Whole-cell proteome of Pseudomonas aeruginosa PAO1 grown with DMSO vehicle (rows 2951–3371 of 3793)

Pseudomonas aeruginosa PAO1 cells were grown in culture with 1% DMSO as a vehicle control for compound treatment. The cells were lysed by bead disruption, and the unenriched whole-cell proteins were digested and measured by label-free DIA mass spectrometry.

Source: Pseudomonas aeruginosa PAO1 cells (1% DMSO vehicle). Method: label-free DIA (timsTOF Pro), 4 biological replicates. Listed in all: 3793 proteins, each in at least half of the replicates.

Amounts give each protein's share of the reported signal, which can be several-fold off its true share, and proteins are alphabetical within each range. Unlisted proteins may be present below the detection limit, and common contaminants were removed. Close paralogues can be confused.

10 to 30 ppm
symbol,protein
amiR,Aliphatic amidase regulator
antB,Anthranilate dioxygenase small subunit
antC,Anthranilate dioxygenase reductase
aroP1,Aromatic amino acid transport protein AroP1
arsC,protein-tyrosine-phosphatase
arsR,ArsR protein
atuA,Expressed protein with apparent function in citronellol catabolism
atuC,"Geranyl-CoA carboxylase, beta-subunit"
bauB,Beta-alanine degradation protein BauB
bdlA,Biofilm dispersion protein BdlA
betI,HTH-type transcriptional regulator BetI
bfiR,BfiR
bfiS,histidine kinase
bfmS,histidine kinase
bglX,Periplasmic beta-glucosidase
carS,Sensor protein kinase CarS
cat,Chloramphenicol acetyltransferase
catA,"catechol 1,2-dioxygenase"
cbiD,Cobalt-precorrin-5B C(1)-methyltransferase
ccmB,Heme exporter protein B
ccmF,Cytochrome c-type biogenesis protein CcmF
cheB3,Protein-glutamate methylesterase/protein-glutamine glutaminase 3
choE,ChoE
clpS,ATP-dependent Clp protease adapter protein ClpS
clsA,Cardiolipin synthase A
cobB,"Hydrogenobyrinate a,c-diamide synthase"
cobB1,NAD-dependent protein deacylase 1
cobD,Cobalamin biosynthesis protein CobD
cobQ,Cobyric acid synthase
coxB,Cytochrome c oxidase subunit 2
cycB,Cytochrome c5
cynR,Transcriptional regulator CynR
cyoB,Cytochrome bo(3) ubiquinol oxidase subunit 1
cysT,Sulfate transport system permease protein CysT
dctA2,C4-dicarboxylate transport protein 2
dctB,C4-dicarboxylate transport sensor protein DctB
dsbD2,Thiol:disulfide interchange protein DsbD 2
exsD,Transcriptional antiactivator ExsD
flgD,Basal-body rod modification protein FlgD
flhA,Flagellar biosynthesis protein FlhA
fliP,Flagellar biosynthetic protein FliP
folB,"7,8-dihydroneopterin aldolase"
folX,Dihydroneopterin triphosphate 2'-epimerase
gbuR,GbuR
glgB,"1,4-alpha-glucan branching enzyme GlgB"
glgE,"Alpha-1,4-glucan:maltose-1-phosphate maltosyltransferase"
glgP,"Alpha-1,4 glucan phosphorylase"
glmR,GlmR transcriptional regulator
glpQ,"Glycerophosphoryl diester phosphodiesterase, periplasmic"
gluQ,Glutamyl-Q tRNA(Asp) synthetase
gph1,Phosphoglycolate phosphatase 1
gtrS,Sensor histidine kinase GtrS
hpcB,"Homoprotocatechuate 2,3-dioxygenase"
lecB,Fucose-binding lectin PA-IIL
loxA,Lipoxygenase LoxA
mdcE,Malonate decarboxylase gamma subunit
mexC,Resistance-Nodulation-Cell Division (RND) multidrug efflux membrane fusion protein MexC
mltB1,Soluble and membrane-bound lytic transglycosylase
moaD,Molybdopterin synthase sulfur carrier subunit
morA,Motility regulator
morB,Morphinone reductase
mtgA,Biosynthetic peptidoglycan transglycosylase
mttC,Secretion protein MttC
mucA,Sigma factor AlgU negative regulatory protein
nbdA,Cyclic di-GMP phosphodiesterase NbdA
nmoR,HTH-type transcriptional regulator NmoR
nosZ,Nitrous-oxide reductase
nuoN,NADH-quinone oxidoreductase subunit N
ogt,Methylated-DNA--protein-cysteine methyltransferase
PA0007,Cytochrome c domain-containing protein
PA0033,HPt domain-containing protein
PA0038,Dodecin flavoprotein
PA0039,DUF1161 domain-containing protein
PA0041,Probable hemagglutinin
PA0048,Probable transcriptional regulator
PA0058,DSBA-like thioredoxin domain-containing protein
PA0062,Lipoprotein
PA0063,Aminopeptidase
PA0072,Uncharacterized protein
PA0089,Type VI secretion system baseplate subunit TssG
PA0120,Probable transcriptional regulator
PA0123,Probable transcriptional regulator
PA0134,Guanine deaminase
PA0145,Nucleoside 2-deoxyribosyltransferase
PA0146,ABC transporter substrate-binding protein PnrA-like domain-containing protein
PA0147,2-oxoglutarate-dependent ethylene/succinate-forming enzyme
PA0181,Probable transcriptional regulator
PA0203,Probable binding protein component of ABC transporter
PA0217,Probable transcriptional regulator
PA0221,Probable aminotransferase
PA0223,Probable dihydrodipicolinate synthetase
PA0233,Probable transcriptional regulator
PA0267,Response regulator
PA0268,Probable transcriptional regulator
PA0290,Diguanylate cyclase
PA0323,Probable binding protein component of ABC transporter
PA0343,Methyltransferase FkbM domain-containing protein
PA0367,Probable transcriptional regulator
PA0377,Transmembrane protein
PA0397,Probable cation efflux system protein
PA0422,Cytochrome b561 bacterial/Ni-hydrogenase domain-containing protein
PA0431,"Bifunctional (P)ppGpp synthetase/guanosine-3',5'-bis(Diphosphate) 3'-pyrophosphohydrolase"
PA0448,Probable transcriptional regulator
PA0457,Putative ATP-dependent zinc protease domain-containing protein
PA0471,Probable transmembrane sensor
PA0477,Probable transcriptional regulator
PA0479,Probable transcriptional regulator
PA0480,Probable hydrolase
PA0485,Uncharacterized transporter PA0485
PA0528,Probable transcriptional regulator
PA0543,Polyhydroxybutyrate depolymerase
PA0562,Probable hydrolase
PA0564,Probable transcriptional regulator
PA0575,Bifunctional diguanylate cyclase/phosphodiesterase
PA0600,Oxygen sensor histidine kinase NreB
PA0633,Phage tail protein
PA0643,Phage tail protein
PA0716,AAA+ ATPase domain-containing protein
PA0717,Uncharacterized protein
PA0736,DUF2157 domain-containing protein
PA0739,Probable transcriptional regulator
PA0752,Tripartite tricarboxylate transporter permease
PA0757,Sensor protein QseC
PA0777,ABC transporter substrate-binding protein
PA0787,ATPase AAA-type core domain-containing protein
PA0803,VOC domain-containing protein
PA0808,Activator of Hsp90 ATPase homologue 1-like C-terminal domain-containing protein
PA0813,Aminotransferase class V domain-containing protein
PA0815,Probable transcriptional regulator
PA0827,Secreted protein
PA0847,Diguanylate cyclase
PA0855,DUF2804 domain-containing protein
PA0882,CoA transferase
PA0915,DUF1456 family protein
PA0942,Probable transcriptional regulator
PA0984,Colicin immunity protein
PA0989,Secreted protein
PA1044,Copper resistance protein D domain-containing protein
PA1052,Glycerate kinase
PA1113,Probable ATP-binding/permease fusion ABC transporter
PA1158,histidine kinase
PA1181,Diguanylate cyclase
PA1184,Probable transcriptional regulator
PA1195,"N(G),N(G)-dimethylarginine dimethylaminohydrolase"
PA1210,"Putative quercetin 2,3-dioxygenase PA1210"
PA1212,Probable major facilitator superfamily (MFS) transporter
PA1241,Probable transcriptional regulator
PA1260,Amino acid ABC transporter periplasmic binding protein
PA1274,Nitroreductase domain-containing protein
PA1288,Probable outer membrane protein
PA1298,Metal/formaldehyde-sensitive transcriptional repressor
PA1299,UPF0260 protein PA1299
PA1309,Probable transcriptional regulator
PA1315,Probable transcriptional regulator
PA1331,CBS domain-containing protein
PA1359,Probable transcriptional regulator
PA1364,Probable transmembrane sensor
PA1366,Fido domain-containing protein
PA1371,DUF2290 domain-containing protein
PA1402,O-methyltransferase
PA1410,Probable periplasmic spermidine/putrescine-binding protein
PA1413,Probable transcriptional regulator
PA1438,Sensor protein
PA1450,TPM domain-containing protein
PA1474,Flagellar hook-length control protein-like C-terminal domain-containing protein
PA1484,Probable transcriptional regulator
PA1492,DUF1937 domain-containing protein
PA1501,Xylose isomerase-like TIM barrel domain-containing protein
PA1535,Probable acyl-CoA dehydrogenase
PA1536,UPF0167 protein PA1536
PA1539,HTH tetR-type domain-containing protein
PA1565,Probable oxidoreductase
PA1573,DUF1287 domain-containing protein
PA1591,DUF599 family protein
PA1594,Thioesterase domain-containing protein
PA1595,MFS transporter
PA1604,Solute-binding protein family 3/N-terminal domain-containing protein
PA1606,DUF3859 domain-containing protein
PA1607,HTH hxlR-type domain-containing protein
PA1612,ABC transporter substrate-binding protein
PA1627,Probable transcriptional regulator
PA1628,Probable 3-hydroxyacyl-CoA dehydrogenase
PA1629,Probable enoyl-CoA hydratase/isomerase
PA1645,DUF5086 domain-containing protein
PA1649,Probable short-chain dehydrogenase
PA1661,Type VI secretion system baseplate subunit TssG
PA1663,Probable transcriptional regulator
PA1669,Type VI secretion system membrane subunit TssM
PA1680,Serine aminopeptidase S33 domain-containing protein
PA1688,Uncharacterized protein
PA1741,GST N-terminal domain-containing protein
PA1745,Lipoprotein
PA1788,DUF1289 domain-containing protein
PA1790,tRNA-(Ms[2]io[6]A)-hydroxylase
PA1841,YbaK/aminoacyl-tRNA synthetase-associated domain-containing protein
PA1853,Probable transcriptional regulator
PA1872,Peptidase
PA1875,Probable outer membrane protein
PA1884,Probable transcriptional regulator
PA1887,Secreted protein
PA1895,Fatty acid desaturase domain-containing protein
PA1897,Fatty acid hydroxylase domain-containing protein
PA1929,Acyl-CoA dehydrogenase
PA1961,Probable transcriptional regulator
PA2046,Uncharacterized protein
PA2047,Probable transcriptional regulator
PA2049,Alkaline phosphatase family protein
PA2056,Probable transcriptional regulator
PA2063,DUF2235 domain-containing protein
PA2082,Probable transcriptional regulator
PA2100,Probable transcriptional regulator
PA2106,Alanyl-transfer RNA synthetases family profile domain-containing protein
PA2121,Probable transcriptional regulator
PA2126,ParB/Sulfiredoxin domain-containing protein
PA2152,maltose alpha-D-glucosyltransferase
PA2163,4-alpha-glucanotransferase
PA2164,Malto-oligosyltrehalose trehalohydrolase
PA2167,DUF3182 family protein
PA2177,histidine kinase
PA2180,Iron-containing redox enzyme family protein
PA2260,AP endonuclease
PA2267,Probable transcriptional regulator
PA2270,Probable transcriptional regulator
PA2276,Probable transcriptional regulator
PA2280,NADPH-dependent FMN reductase-like domain-containing protein
PA2298,Probable oxidoreductase
PA2299,Probable transcriptional regulator
PA2369,Type VI secretion system baseplate subunit TssF
PA2381,DUF1654 domain-containing protein
PA2383,Probable transcriptional regulator
PA2406,Periplasmic protein
PA2414,L-sorbosone dehydrogenase
PA2461,Pentapeptide repeat-containing protein
PA2469,Probable transcriptional regulator
PA2479,Probable two-component response regulator
PA2496,Damage-inducible protein DinB
PA2497,Probable transcriptional regulator
PA2523,Probable two-component response regulator
PA2546,Probable ring-cleaving dioxygenase
PA2562,RcnB family protein
PA2569,Secreted protein
PA2578,Acetyltransferase PA2578
PA2591,Probable transcriptional regulator
PA2608,Sulfurtransferase
PA2653,Probable transporter
PA2680,Probable quinone oxidoreductase
PA2708,DUF748 domain-containing protein
PA2718,Probable transcriptional regulator
PA2719,DJ-1/PfpI domain-containing protein
PA2747,DUF3509 domain-containing protein
PA2786,GAF domain-containing protein
PA2789,Transmembrane protein
PA2790,Lipoprotein
PA2792,Secreted protein
PA2805,Chromosome partitioning protein ParA
PA2833,UspA domain-containing protein
PA2834,Probable transcriptional regulator
PA2842,PABS domain-containing protein
PA2846,Probable transcriptional regulator
PA2868,Terminase
PA2883,DUF2897 family protein
PA2896,"Probable sigma-70 factor, ECF subfamily"
PA2899,Probable transcriptional regulator
PA2911,Probable TonB-dependent receptor
PA3015,F0F1-type ATP synthase subunit beta
PA3025,Probable FAD-dependent glycerol-3-phosphate dehydrogenase
PA3027,Probable transcriptional regulator
PA3055,XRE family transcriptional regulator
PA3056,HTH cro/C1-type domain-containing protein
PA3067,Probable transcriptional regulator
PA3069,Lipoprotein
PA3072,DUF4381 domain-containing protein
PA3073,VWFA domain-containing protein
PA3180,Nudix hydrolase domain-containing protein
PA3198,Segregation/condensation protein A
PA3200,Polymerase/histidinol phosphatase N-terminal domain-containing protein
PA3203,"Translation initiation factor 2 (IF-2, GTPase)"
PA3241,PNPLA domain-containing protein
PA3251,Alkaline phosphatase family protein
PA3268,Probable TonB-dependent receptor
PA3272,Probable ATP-dependent DNA helicase
PA3285,"Probable sigma-70 factor, ECF subfamily"
PA3291,DUF3304 domain-containing protein
PA3306,Fe2OG dioxygenase domain-containing protein
PA3343,GGDEF domain-containing protein
PA3346,Probable two-component response regulator
PA3352,Flagellar protein FlgN
PA3383,Binding protein component of ABC phosphonate transporter
PA3445,Solute-binding protein family 3/N-terminal domain-containing protein
PA3446,NADPH-dependent FMN reductase-like domain-containing protein
PA3464,Phospholipase
PA3498,Probable oxidoreductase
PA3506,Probable decarboxylase
PA3513,SsuA/THI5-like domain-containing protein
PA3515,Methyltransferase domain-containing protein
PA3534,Probable oxidoreductase
PA3559,UDP-glucose 6-dehydrogenase
PA3564,TatD family deoxyribonuclease
PA3565,Probable transcriptional regulator
PA3594,Probable transcriptional regulator
PA3599,Probable transcriptional regulator
PA3660,Probable sodium/hydrogen antiporter
PA3695,Serine aminopeptidase S33 domain-containing protein
PA3711,Probable transcriptional regulator
PA3715,Multidrug ABC transporter ATPase
PA3720,Uncharacterized protein
PA3734,Poly(ethylene terephthalate) hydrolase
PA3740,Bacteriophage N4 adsorption protein B
PA3748,HlyC/CorC family transporter
PA3756,YkuD domain-containing protein
PA3757,Probable transcriptional regulator
PA3778,Probable transcriptional regulator
PA3825,cyclic-guanylate-specific phosphodiesterase
PA3839,Probable sodium:sulfate symporter
PA3845,Probable transcriptional regulator
PA3850,DUF1963 domain-containing protein
PA3888,Probable permease of ABC transporter
PA3955,Transmembrane protein
PA3969,Metallo-beta-lactamase domain-containing protein
PA4030,Zinc-dependent peptidase
PA4036,histidine kinase
PA4041,Mandelate racemase/muconate lactonizing enzyme C-terminal domain-containing protein
PA4075,Class I SAM-dependent methyltransferase
PA4108,Cyclic di-GMP phosphodiesterase PA4108
PA4145,Probable transcriptional regulator
PA4152,Probable hydrolase
PA4155,Luciferase-like domain-containing protein
PA4174,Probable transcriptional regulator
PA4179,Probable porin
PA4181,B3/B4 tRNA-binding domain-containing protein
PA4182,FMN-binding negative transcriptional regulator
PA4183,VOC family protein
PA4184,Probable transcriptional regulator
PA4191,2-oxoglutarate-dependent ethylene/succinate-forming enzyme
PA4323,DUF58 domain-containing protein
PA4326,Lipoprotein
PA4327,Tetratricopeptide repeat protein
PA4347,Beta-lactamase-related domain-containing protein
PA4369,LemA family protein
PA4380,histidine kinase
PA4436,Probable transcriptional regulator
PA4469,Tetratricopeptide repeat protein
PA4523,DUF1631 domain-containing protein
PA4591,RND efflux pump membrane fusion protein barrel-sandwich domain-containing protein
PA4624,POTRA domain-containing protein
PA4643,Secreted protein
PA4698,YqcC-like domain-containing protein
PA4780,non-specific serine/threonine protein kinase
PA4798,UPF0157 protein PA4798
PA4800,Methyltransferase type 11 domain-containing protein
PA4828,DUF2214 family protein
PA4840,SUI1 domain-containing protein
PA4906,Probable transcriptional regulator
PA4914,Probable transcriptional regulator
PA4924,LysM domain-containing protein
PA4926,Transglutaminase-like domain-containing protein
PA4933,Transmembrane protein
PA4965,TIGR02281 family clan AA aspartic protease
PA4974,Probable outer membrane protein
PA4987,Probable transcriptional regulator
PA5026,DUF4442 domain-containing protein
PA5073,UPF0158 protein PA5073
PA5093,Probable histidine/phenylalanine ammonia-lyase
PA5114,DUF2339 domain-containing protein
PA5122,DUF4124 domain-containing protein
PA5123,DUF4124 domain-containing protein
PA5144,N-acetyltransferase domain-containing protein
PA5145,FAD dependent oxidoreductase domain-containing protein
PA5216,Probable permease of ABC iron transporter
PA5218,Probable transcriptional regulator
PA5226,TIGR02449 family protein
PA5248,Cytochrome c domain-containing protein
PA5359,Lipoprotein
PA5362,HlyC/CorC family transporter
PA5363,Peptidase M23
PA5370,Probable major facilitator superfamily (MFS) transporter
PA5432,Probable acetyltransferase
PA5437,Probable transcriptional regulator
PA5465,CENP-V/GFA domain-containing protein
PA5504,D-methionine ABC transporter membrane protein
PA5525,Probable transcriptional regulator
panE,2-dehydropantoate 2-reductase
pauA,Pimeloyl-CoA synthetase
pcaC,Gamma-carboxymuconolactone decarboxylase
phoR,Phosphate regulon sensor protein PhoR
pilG,Protein PilG
pilS,Sensor protein kinase PilS
pilW,Type 4 fimbrial biogenesis protein PilW
piuA,Probable TonB-dependent siderophore receptor PiuA
pmpM,Multidrug resistance protein PmpM
polB,DNA polymerase
poxA,AB hydrolase-1 domain-containing protein
ppiC1,Peptidyl-prolyl cis-trans isomerase C1
pqqH,PqqH
prmC,Release factor glutamine methyltransferase
pxpA3,5-oxoprolinase subunit A 3
pys2,Pyocin-S2
queG,Epoxyqueuosine reductase
rcsF,Putative S-adenosylmethionine-dependent methyltransferase RcsF
recX,Regulatory protein RecX
rmuC,DNA recombination protein RmuC homolog
rnfG,Ion-translocating oxidoreductase complex subunit G
rodA,Peptidoglycan glycosyltransferase MrdB
ruvC,Crossover junction endodeoxyribonuclease RuvC
selB,Selenocysteine-specific elongation factor
snr1,Cytochrome c Snr1
str,Streptomycin 3''-phosphotransferase
tauD,Taurine dioxygenase
tilS,tRNA(Ile)-lysidine synthase
tonB3,TonB3
tpbB,Diguanylate cyclase TpbB
tsi1,Immune protein Tsi1
tsi6,Immune protein Tsi6
ureD,Urease accessory protein UreD
vgrG1b,Type VI secretion system spike protein VgrG1b
vqsM,HTH-type transcriptional regulator VqsM
wbpY,Glycosyltransferase WbpY
wbpZ,D-rhamnosyltransferase WbpZ
xcpV,Type II secretion system protein I
xcpX,Type II secretion system protein K
xerC,Tyrosine recombinase XerC